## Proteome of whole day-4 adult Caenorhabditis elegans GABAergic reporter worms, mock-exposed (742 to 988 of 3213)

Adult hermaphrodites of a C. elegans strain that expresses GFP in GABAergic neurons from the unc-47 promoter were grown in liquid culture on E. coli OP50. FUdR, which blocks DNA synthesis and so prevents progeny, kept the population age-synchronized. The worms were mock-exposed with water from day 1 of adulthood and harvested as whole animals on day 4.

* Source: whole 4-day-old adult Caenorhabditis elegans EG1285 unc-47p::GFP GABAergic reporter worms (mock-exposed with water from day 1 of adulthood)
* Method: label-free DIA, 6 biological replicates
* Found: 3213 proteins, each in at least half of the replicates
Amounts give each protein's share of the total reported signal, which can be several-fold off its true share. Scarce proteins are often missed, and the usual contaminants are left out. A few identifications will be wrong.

| symbol | accession | name | abundance (%) |
| --- | --- | --- | --- |
| eif-1.a | Q9TXU7 | Eukaryotic translation initiation factor 4C | 0.021 |
| eel-1 | Q9GUP2 | HECT-type E3 ubiquitin transferase | 0.021 |
| vbh-1 | Q95XY1 | RNA helicase | 0.021 |
| cisd-3.2 | Q9BKQ9 | CDGSH Iron Sulfur Domain protein homolog | 0.021 |
| icd-1 | Q18885 | Transcription factor BTF3 homolog | 0.021 |
| snb-1 | O02495 | Synaptobrevin-1 | 0.021 |
| CELE_F41G3.6 | Q20287 | DUF2013 domain-containing protein | 0.021 |
| ubc-12 | Q9XVK5 | NEDD8-conjugating enzyme ubc-12 | 0.021 |
| deb-1 | P19826 | Vinculin | 0.021 |
| gmps-1 | Q09580 | Probable GMP synthase [glutamine-hydrolyzing] | 0.021 |
| rpia-1 | P41994 | Probable-ribose 5-phosphate isomerase | 0.021 |
| ife-1 | O45551 | Eukaryotic translation initiation factor 4E-1 | 0.021 |
| gst-10 | Q9N4X8 | Glutathione S-transferase P 10 | 0.021 |
| cpt-2 | G5ECS9 | Calponin-homology (CH) domain-containing protein | 0.021 |
| rsp-1 | Q23121 | Probable splicing factor, arginine/serine-rich 1 | 0.021 |
| adh-5 | Q17335 | Alcohol dehydrogenase class-3 | 0.021 |
| ZK1307.1 | Q09359 | Uncharacterized protein ZK1307.1 | 0.021 |
| mua-6 | O02365 | Intermediate filament protein ifa-2 | 0.021 |
| snu-13 | Q21568 | Small nuclear ribonucleoprotein associated homolog 13 | 0.021 |
| lsm-7 | Q23543 | Sm domain-containing protein | 0.021 |
| csc-1 | O45952 | Chromosome segregation and cytokinesis defective protein 1 | 0.021 |
| nduf-5 | Q9N3D9 | NADH dehydrogenase [ubiquinone] iron-sulfur protein 5 | 0.02 |
| lam-2 | Q18823 | Laminin-like protein lam-2 | 0.02 |
| kin-19 | P42168 | Casein kinase I isoform alpha | 0.02 |
| mev-1 | P41956 | Succinate dehydrogenase cytochrome b560 subunit, mitochondrial | 0.02 |
| C14F11.4 | B3WFT8 | AIP3 domain-containing protein | 0.02 |
| tppp-1 | P91127 | Tubulin polymerization-promoting protein homolog | 0.02 |
| pqn-24 | O01876 | Prion-like-(Q/N-rich)-domain-bearing protein | 0.02 |
| rpn-7 | Q20585 | 26S proteasome non-ATPase regulatory subunit 6 | 0.02 |
| unc-78 | Q11176 | Actin-interacting protein 1 | 0.02 |
| mct-6 | O17328 | MFS domain-containing protein | 0.02 |
| apb-1 | Q9N4F3 | AP complex subunit beta | 0.02 |
| cpn-1 | G5EFB5 | CPN-1 | 0.02 |
| elb-1 | G5ECR7 | ELongin B | 0.02 |
| idhg-1 | Q20049 | Isocitrate dehydrogenase | 0.02 |
| lem-2 | Q9XTB5 | LEM protein 2 | 0.02 |
| maph-1.2 | A9UJN7 | Microtubule-Associated Protein Homolog | 0.02 |
| CELE_W07E6.2 | Q9TYV3 | NLE domain-containing protein | 0.02 |
| cct-4 | P47208 | T-complex protein 1 subunit delta | 0.02 |
| pgam-5 | Q09422 | Serine/threonine-protein phosphatase Pgam5, mitochondrial | 0.02 |
| CELE_F48E3.4 | Q9GPA1 | Peptidase S1 domain-containing protein | 0.02 |
| erp-44.1 | G5EFF8 | Thioredoxin domain-containing protein | 0.02 |
| gpx-5 | Q93204 | Glutathione peroxidase | 0.02 |
| kynu-1 | Q18026 | Kynureninase | 0.02 |
| F09E5.3 | Q19264 | Putative deoxyribose-phosphate aldolase | 0.02 |
| pdha-1 | P52899 | Probable pyruvate dehydrogenase E1 component subunit alpha, mitochondrial | 0.02 |
| hprt-1 | Q9NF11 | Hypoxanthine phosphoribosyltransferase | 0.02 |
| CELE_F32A11.1 | O62198 | Mitochondrial import inner membrane translocase subunit Tim21 | 0.02 |
| asp-3 | P55956 | Aspartic protease 3 | 0.02 |
| C01B4.6 | G5ECR6 | Aldose 1-epimerase | 0.02 |
| ftn-2 | Q9TYS3 | Ferritin | 0.02 |
| ned-8 | Q93725 | Ubiquitin-like protein NEDD8 | 0.02 |
| CELE_Y25C1A.13 | Q9TYL2 | Delta(3,5)-Delta(2,4)-dienoyl-CoA isomerase, mitochondrial | 0.019 |
| cor-1 | Q21624 | Coronin-like protein cor-1 | 0.019 |
| CELE_Y62H9A.4 | Q9XWT4 | DUF4362 domain-containing protein | 0.019 |
| CELE_F25H2.4 | Q93568 | MPN domain-containing protein | 0.019 |
| rme-1 | Q9N5B7 | Receptor Mediated Endocytosis | 0.019 |
| ppm-1.G | P49595 | Protein phosphatase ppm-1.G | 0.019 |
| CELE_Y82E9BR.14 | Q9BKS2 | GLTP domain-containing protein | 0.019 |
| acly-1 | P53585 | Probable ATP-citrate synthase | 0.019 |
| C01G6.3 | Q17572 | Lipoprotein | 0.019 |
| unc-52 | Q06561 | Basement membrane proteoglycan | 0.019 |
| pmp-5 | H2L034 | ABC transmembrane type-1 domain-containing protein | 0.019 |
| B0395.3 | Q17499 | Carn_acyltransf domain-containing protein | 0.019 |
| unc-44 | Q17490 | Ankyrin-2 | 0.019 |
| asp-13 | Q22972 | Peptidase A1 domain-containing protein | 0.019 |
| CELE_W01F3.2 | O62390 | Uncharacterized protein | 0.019 |
| CELE_Y57G11B.5 | O18224 | DUF19 domain-containing protein | 0.019 |
| copd-1 | Q09236 | Probable coatomer subunit delta | 0.019 |
| mmaa-1 | Q22111 | Methylmalonic aciduria type A homolog, mitochondrial | 0.019 |
| gst-36 | Q09607 | Probable glutathione S-transferase gst-36 | 0.019 |
| ssp-9 | Q23058 | Sperm-specific class P protein 9/11 | 0.019 |
| iff-1 | P34563 | Eukaryotic translation initiation factor 5A-1 | 0.019 |
| atln-1 | Q9BMU4 | GB1/RHD3-type G domain-containing protein | 0.019 |
| rpl-35A | P49180 | Large ribosomal subunit protein eL33 | 0.019 |
| C06A6.4 | Q17686 | N-acyl-aliphatic-L-amino acid amidohydrolase | 0.019 |
| ttr-50 | G5EE48 | TransThyretin-Related family domain | 0.019 |
| cpg-2 | P41996 | Chondroitin proteoglycan-2 | 0.019 |
| glrx-3 | H2KZJ5 | Glutaredoxin 3 | 0.019 |
| snx-3 | Q9XW41 | PX domain-containing protein | 0.019 |
| ugt-29 | H2L0C9 | glucuronosyltransferase | 0.019 |
| djr-1.1 | P90994 | Glutathione-independent glyoxalase DJR-1.1 | 0.019 |
| C02B10.4 | O44444 | RRM domain-containing protein | 0.019 |
| agxt-1 | Q94055 | Alanine--glyoxylate aminotransferase | 0.019 |
| unc-60 | Q07749 | Actin-depolymerizing factor 2, isoform c | 0.019 |
| dpy-18 | Q10576 | Prolyl 4-hydroxylase subunit alpha-1 | 0.019 |
| cdk-11.1 | Q09437 | Cyclin-dependent kinase 11.1 | 0.019 |
| gln-3 | Q2HQL4 | Glutamine synthetase | 0.019 |
| lys-4 | Q20964 | LYSozyme | 0.018 |
| sly-1 | A7LPF3 | SLY1 homolog | 0.018 |
| taap-1 | Q21525 | TAil-Anchored Protein | 0.018 |
| gst-39 | Q9NAB0 | Glutathione S-Transferase | 0.018 |
| npp-7 | P91457 | Nuclear Pore complex Protein | 0.018 |
| ppm-2 | P49596 | Probable protein phosphatase 2C T23F11.1 | 0.018 |
| slc-25a18.1 | Q93540 | SLC (SoLute Carrier) homolog | 0.018 |
| nrfl-1 | G5EDM4 | Na(+)/H(+) exchange regulatory cofactor-like protein nrfl-1 | 0.018 |
| dhc-1 | Q19020 | Dynein heavy chain, cytoplasmic | 0.018 |
| gst-42 | Q18938 | Probable maleylacetoacetate isomerase | 0.018 |
| nspg-10 | Q19591 | Nematode Specific Peptide family | 0.018 |
| ima-2 | P91276 | Importin subunit alpha-2 | 0.018 |
| unc-116 | P34540 | Kinesin heavy chain | 0.018 |
| ztf-7 | Q20448 | Zinc finger protein ztf-7 | 0.018 |
| elc-1 | Q9BKS1 | Elongin-C | 0.018 |
| acdh-13 | H2KYN3 | Acyl CoA DeHydrogenase | 0.018 |
| CELE_T04F3.1 | G5EE32 | Aminotran_1_2 domain-containing protein | 0.018 |
| arp-1 | Q9NA98 | Actin-Related Proteins | 0.018 |
| CELE_T21H3.1 | H2KZV5 | Lipase_3 domain-containing protein | 0.018 |
| C18A3.3 | Q09958 | Probable rRNA-processing protein EBP2 homolog | 0.018 |
| txdc-17 | Q9BL27 | Thioredoxin domain-containing protein 17 | 0.018 |
| mtrr-1 | Q17574 | Methionine synthase reductase | 0.018 |
| ule-1 | O01780 | Chitin-binding type-2 domain-containing protein | 0.018 |
| F40A3.3 | O16264 | Phosphatidylethanolamine-binding protein homolog F40A3.3 | 0.018 |
| CELE_Y55F3AM.13 | Q9N362 | FH2 domain-containing protein | 0.018 |
| eif-3.F | Q18967 | Eukaryotic translation initiation factor 3 subunit F | 0.018 |
| ndub-2 | Q20412 | Probable NADH dehydrogenase [ubiquinone] 1 beta subcomplex subunit 2, mitochondrial | 0.018 |
| CELE_K07A1.6 | P90911 | TIL domain-containing protein | 0.018 |
| arx-6 | P58798 | Probable actin-related protein 2/3 complex subunit 4 | 0.018 |
| B0495.9 | Q09218 | Uncharacterized protein B0495.9 | 0.018 |
| gfm-1 | Q9XV52 | Elongation factor G, mitochondrial | 0.018 |
| prp-8 | P34369 | Pre-mRNA-splicing factor 8 homolog | 0.018 |
| nsun-1 | Q9TYV5 | 26S rRNA (cytosine-C(5))-methyltransferase nsun-1 | 0.018 |
| nas-20 | Q22396 | Zinc metalloproteinase nas-20 | 0.018 |
| let-805 | Q9UB28 | Myotactin form B | 0.018 |
| nifk-1 | Q22135 | RRM domain-containing protein | 0.018 |
| CELE_F49E2.5 | A0A4V0IJD5 | Translation initiation factor IF-2 | 0.018 |
| nasp-1 | Q17886 | Protein NASP homolog 1 | 0.018 |
| let-630 | Q9N584 | Protein PTCD3 homolog, mitochondrial | 0.018 |
| gpdh-3 | P90795 | Probable glycerol-3-phosphate dehydrogenase, mitochondrial | 0.018 |
| mcm-5 | Q21902 | DNA replication licensing factor mcm-5 | 0.017 |
| alh-6 | G5EC31 | Multifunctional fusion protein | 0.017 |
| math-33 | Q7JKC3 | Ubiquitin carboxyl-terminal hydrolase 7 | 0.017 |
| spt-16 | Q9N5R9 | FACT complex subunit spt-16 | 0.017 |
| top-2 | Q23670 | DNA topoisomerase 2 top-2 | 0.017 |
| mct-2 | Q9UAT3 | MFS domain-containing protein | 0.017 |
| B0379.1 | Q9XU45 | Uncharacterized protein | 0.017 |
| C08B11.9 | Q09227 | Uncharacterized protein C08B11.9 | 0.017 |
| rpn-12 | Q23449 | 26S proteasome non-ATPase regulatory subunit 8 | 0.017 |
| abcf-1 | Q19554 | ABC transporter, class F | 0.017 |
| CELE_T28D6.6 | G5EGL2 | OBG-type G domain-containing protein | 0.017 |
| mccc-2 | P34385 | Probable methylcrotonoyl-CoA carboxylase beta chain, mitochondrial | 0.017 |
| dnc-2 | Q09248 | Probable dynactin subunit 2 | 0.017 |
| CELE_H04M03.3 | Q9TYR0 | NAD(P)-binding protein | 0.017 |
| CELE_F42G8.10 | O44509 | NADH dehydrogenase [ubiquinone] 1 beta subcomplex subunit 11, mitochondrial | 0.017 |
| nep-17 | O45569 | NEPrilysin metallopeptidase family | 0.017 |
| spc-1 | G4S034 | SPeCtrin | 0.017 |
| aagr-2 | Q21750 | P-type domain-containing protein | 0.017 |
| baf-1 | Q03565 | Barrier-to-autointegration factor 1 | 0.017 |
| idh-2 | O17643 | Isocitrate dehydrogenase | 0.017 |
| dlg-1 | G5ECY0 | Disks large homolog 1 | 0.017 |
| ruvb-2 | Q9GZH2 | RuvB-like 2 | 0.017 |
| txl-1 | G5EES9 | ThioredoXin-Like | 0.017 |
| npp-8 | Q95Y15 | Nuclear Pore complex Protein | 0.017 |
| alx-1 | P34552 | Apoptosis-linked gene 2-interacting protein X 1 | 0.017 |
| eif-2alpha | Q9BKU3 | Eukaryotic translation initiation factor 2 subunit 1 | 0.017 |
| CELE_F40A3.6 | O16266 | Uncharacterized protein | 0.017 |
| fubl-1 | Q17935 | K Homology domain-containing protein | 0.017 |
| trap-1 | Q95XT5 | Translocon-associated protein subunit alpha | 0.017 |
| pnp-1 | O61217 | Purine nucleoside phosphorylase | 0.017 |
| immt-1 | Q22505 | MICOS complex subunit MIC60-1 | 0.017 |
| snap-1 | Q18921 | SNAP (Soluble NSF Attachment Protein) homolog | 0.017 |
| dyn-1 | P39055 | Dynamin | 0.017 |
| mrpl-44 | P34384 | Large ribosomal subunit protein mL44 | 0.017 |
| nmy-2 | G5EBY3 | Non-muscle MYosin | 0.017 |
| dpf-4 | Q19086 | Peptidase_S9 domain-containing protein | 0.017 |
| pat-12 | Q95QA6 | Protein pat-12 | 0.017 |
| B0495.7 | Q09216 | Putative endoplasmic reticulum metallopeptidase 1-A | 0.017 |
| rpn-8 | O61792 | MPN domain-containing protein | 0.017 |
| CELE_F56D3.1 | Q20877 | Apple domain-containing protein | 0.017 |
| ntl-3 | G5EFX8 | NOT2_3_5 domain-containing protein | 0.017 |
| rsks-1 | Q9NAH6 | Ribosomal protein S6 kinase beta | 0.017 |
| ufm-1 | P34661 | Ubiquitin-fold modifier 1 | 0.017 |
| aly-2 | O62183 | FoP_duplication domain-containing protein | 0.016 |
| gars-1 | Q10039 | Glycine--tRNA ligase | 0.016 |
| ZK353.9 | Q95ZI6 | PITH domain-containing protein ZK353.9 | 0.016 |
| ugt-22 | Q9U3Q6 | UDP-glucuronosyltransferase | 0.016 |
| stl-1 | H2FLJ1 | Stomatin-like protein stl-1 | 0.016 |
| CELE_T19D12.4 | O76836 | VWFA domain-containing protein | 0.016 |
| emr-1 | O01971 | Emerin homolog 1 | 0.016 |
| CELE_K02F3.9 | Q21151 | DUF148 domain-containing protein | 0.016 |
| CELE_F35D11.4 | Q20034 | CYTH domain-containing protein | 0.016 |
| Y73F4A.1 | Q9XWC2 | DOMON domain-containing protein Y73F4A.1 | 0.016 |
| nfs-1 | O61741 | Cysteine desulfurase, mitochondrial | 0.016 |
| lbp-3 | Q20222 | Fatty acid-binding protein homolog 3 | 0.016 |
| nst-1 | Q21086 | Guanine nucleotide-binding protein-like 3 homolog | 0.016 |
| spp-10 | Q4JFH6 | SaPosin-like Protein family | 0.016 |
| cle-1 | G5EDQ4 | CLE-1C protein | 0.016 |
| plin-1 | A8WHP8 | Perilipin-1 homolog | 0.016 |
| gsnl-1 | Q21253 | Gelsolin-like protein 1 | 0.016 |
| immt-2 | Q9XXN2 | MICOS complex subunit MIC60-2 | 0.016 |
| zyg-9 | G5EEM5 | Zygote defective protein 9 | 0.016 |
| ubql-1 | G5EFF7 | Ubiquilin | 0.016 |
| C29F7.3 | O17622 | UMP-CMP kinase 1 | 0.016 |
| tomm-40 | Q18090 | Mitochondrial import receptor subunit TOM40 homolog | 0.016 |
| F15G9.1 | Q10033 | Uncharacterized protein F15G9.1 | 0.016 |
| F54A3.5 | Q9N4K0 | MICOS complex subunit Mic10 | 0.016 |
| sart-1 | O01524 | SNU (Yeast Small NUclear ribonucleoprotein associated) homolog | 0.016 |
| C05D11.1 | P48053 | Uncharacterized protein C05D11.1 | 0.016 |
| pyr-1 | Q18990 | Multifunctional protein pyr-1 | 0.016 |
| usp-5 | A0A8D9I6U5 | Ubiquitin carboxyl-terminal hydrolase | 0.016 |
| pinn-1 | Q9N492 | Peptidyl-prolyl cis-trans isomerase | 0.016 |
| C16C10.8 | Q09464 | Uncharacterized protein C16C10.8 | 0.016 |
| ugt-46 | Q10941 | Putative UDP-glucuronosyltransferase ugt-46 | 0.016 |
| hum-1 | Q19901 | Heavy chain, Unconventional Myosin | 0.016 |
| qdpr-1 | Q9XVJ3 | Quinoid DihydroPteridine Reductase | 0.016 |
| pqn-59 | O61708 | Prion-like (glutamine/asparagine-rich) domain bearing protein pqn-59 | 0.016 |
| ppw-1 | Q86NJ8 | Piwi-like protein | 0.016 |
| larp-1 | D5MCN2 | La-related protein 1 | 0.016 |
| prdx-6 | Q8MXT1 | 1-Cys peroxiredoxin | 0.016 |
| srp-7 | A9Z1L1 | SERPIN domain-containing protein | 0.016 |
| gld-1 | Q17339 | Female germline-specific tumor suppressor gld-1 | 0.016 |
| ctps-1 | A0A8S4QD99 | CTP synthase | 0.016 |
| zig-12 | Q21465 | Ig-like domain-containing protein | 0.016 |
| alh-12 | Q7Z1Q3 | Aldedh domain-containing protein | 0.016 |
| dad-1 | P52872 | Dolichyl-diphosphooligosaccharide--protein glycosyltransferase subunit dad-1 | 0.016 |
| cox-6b | Q9BL34 | Cytochrome OXidase assembly protein | 0.016 |
| CELE_F33D11.10 | O44781 | RNA helicase | 0.016 |
| dpyd-1 | Q18164 | Dihydropyrimidine dehydrogenase [NADP(+)] | 0.016 |
| ctl-1 | O61235 | Catalase-2 | 0.016 |
| nas-11 | Q21432 | Zinc metalloproteinase nas-11 | 0.016 |
| kin-1 | P21137 | cAMP-dependent protein kinase catalytic subunit | 0.016 |
| ngp-1 | Q9U365 | Nucleolar GTP-binding protein 2 | 0.016 |
| myo-5 | Q21000 | MYOsin heavy chain structural genes | 0.016 |
| twf-2 | Q20173 | TWinFilin actin binding protein homolog | 0.016 |
| acs-11 | Q20264 | Fatty Acid CoA Synthetase family | 0.015 |
| CELE_F32D8.12 | Q7JLJ0 | FAD-binding PCMH-type domain-containing protein | 0.015 |
| F27D4.4 | Q93618 | Zinc finger CCCH domain-containing protein 15 homolog | 0.015 |
| CELE_F44E5.4 | G5ECU5 | Heat shock protein 70 | 0.015 |
| cey-1 | O62213 | CSD domain-containing protein | 0.015 |
| dnc-1 | E2JKZ0 | Dynactin subunit 1 | 0.015 |
| ruvb-1 | O17607 | RuvB-like 1 | 0.015 |
| cth-1 | K8ESE2 | cystathionine gamma-lyase | 0.015 |
| C32F10.8 | O01685 | alanine transaminase | 0.015 |
| pcp-3 | O02252 | Prolyl Carboxy Peptidase like | 0.015 |
| copb-1 | Q9TYL9 | Coatomer subunit beta | 0.015 |
| irg-7 | A0A131MBU3 | Protein irg-7 | 0.015 |
| sams-4 | P50306 | Probable S-adenosylmethionine synthase 4 | 0.015 |
| cnx-1 | P34652 | Calnexin | 0.015 |
| ucr-2.1 | G5ED31 | Ubiquinol-Cytochrome c oxidoReductase complex | 0.015 |
| mlc-5 | Q9XVI9 | Myosin-2 essential light chain | 0.015 |
| let-711 | Q20937 | CCR4-NOT transcription complex subunit let-711 | 0.015 |
| CELE_R05H5.3 | Q21763 | Thioredoxin domain-containing protein | 0.015 |
| CELE_T09B4.8 | O02158 | Alanine--glyoxylate aminotransferase 2, mitochondrial | 0.015 |
| gpc-2 | G5ECT6 | G protein gamma domain-containing protein | 0.015 |
| lys-7 | O16202 | Lysozyme-like protein 7 | 0.015 |
| dhs-11 | A0A163UT65 | DeHydrogenases, Short chain | 0.015 |
| F22B5.10 | Q19714 | Calcium load-activated calcium channel homolog | 0.015 |
| ebp-1 | Q9GRZ1 | Microtubule End Binding Protein | 0.015 |